FZD8 Frizzled-8, Homo sapiens

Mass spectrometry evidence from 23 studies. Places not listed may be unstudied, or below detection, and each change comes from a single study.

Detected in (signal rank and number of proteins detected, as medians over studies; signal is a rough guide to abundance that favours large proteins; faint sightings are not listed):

- urine  rank 690 of 2100 (4 studies, 520 to 1300)
- amniotic fluid  rank 670 of 1800 (1 study)
- gastric cancer cell lines  rank 1600 of 7500 (1 study)
- embryonic stem cells  rank 5000 of 8900 (1 study)
- PC-3 cells  rank 5200 of 8300 (2 studies, 4600 to 5800)
- foreskin fibroblasts  rank 5900 of 8800 (1 study)
- 1321N1 cells  rank 7300 of 11000 (1 study)
- Huh7 cells  rank 7400 of 11000 (1 study)

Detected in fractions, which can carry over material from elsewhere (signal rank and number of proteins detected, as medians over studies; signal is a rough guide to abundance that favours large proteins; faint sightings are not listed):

- urine, extracellular vesicles  rank 370 of 2800 (2 studies, 320 to 420)

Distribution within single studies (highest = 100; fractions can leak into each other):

- MIA PaCa-2 cells 100

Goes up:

- human HT-1080 fibrosarcoma cells; RSL3 vs vehicle (DMSO): 1.6× (n=3)
- human Ff-I01 iPSCs differentiated into hepatocyte-like cells in 2D culture; day 4 of differentiation vs day 0 iPSCs: 5.3× (n=2)
- human Ff-I01 iPSCs differentiated into hepatocyte-like cells in 2D culture; day 7 of differentiation vs day 0 iPSCs: 5.1× (n=3)
- human Ff-I01 iPSCs differentiated into hepatocyte-like cells in 2D culture; day 17 of differentiation vs day 0 iPSCs: 2.7× (n=2)
- human LX2 hepatic stellate cells; TGFb vs serum-free medium alone: 2.4× (n=3)

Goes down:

- amniotic fluid supernatant from human fetal pregnancies; myelomeningocele vs healthy fetuses: 1.5× (n=18)
- embryoid bodies differentiated from human HS980 embryonic stem cells vs human HS980 embryonic stem cells; embryoid body differentiation vs undifferentiated stem cells: 1.9× (n=3)
- human HEK cells with inducible His-tagged SPG7; doxycycline-induced SPG7 E409Q vs uninduced (DMSO): 2.2× (n=5)
- human LX2 hepatic stellate cells; A-83-01 vs no inhibitor, both with TGFb: 1.6× (n=3)
- human LX2 hepatic stellate cells; 25% cell-free amniotic fluid vs none, both with TGFb: 2.7× (n=3)
- human PC3 cells; compound T (48 h) vs DMSO: 1.6× (n=3)
- in vitro differentiated human SGBS adipocytes; rosiglitazone vs DMSO (8 days): 1.6× (n=3)
- in vitro differentiated human SGBS adipocytes; 10 µM TBBPS vs DMSO (8 days): 3.7× (n=4)
- human UM-Chor1 chordoma cells expressing Cas9; TBXT-inhibiting DARPin D4 vs control DARPin E3_5, both with non-targeting sgRNA: quantified only in control (n=3)
- human UM-Chor1 chordoma cells expressing Cas9; TBXT-inhibiting DARPin D4 vs control DARPin E3_5, both with IGFBP3 knockout: quantified only in IGFBP3 KO (n=3)

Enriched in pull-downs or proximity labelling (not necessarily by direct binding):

- streptavidin pull-downs of surface proximity-biotinylated proteins from human BLM melanoma cells; anti-PD-L1 proximity biotinylation pull-down vs IgG1 isotype control: 4.2× (n=3)
- anti-HA immunoprecipitates from human HEK293 cells stably expressing GFP or HA-tagged mouse iRhom2; wild-type iRhom2-3xHA pull-down vs GFP control: quantified only in wild-type iRhom2 (n=3)
- Strep-Tactin pull-downs from human HEK293 Jump-In cells expressing Strep-HA tagged bait; SLC6A8 wild-type pull-down vs GFP alone: quantified only in SLC6A8 WT (n=2)
- streptavidin pull-downs from human cells with doxycycline-induced NRAS Q61R expression after 14 days of senescence induction; 673A-Ald probe pull-down vs DMSO no-probe control: quantified only in 673A-Ald probe (n=4)
- streptavidin pull-downs from human cells with doxycycline-induced NRAS Q61R expression after 14 days of senescence induction; 673A-MA probe pull-down vs DMSO no-probe control: quantified only in 673A-MA probe (n=4)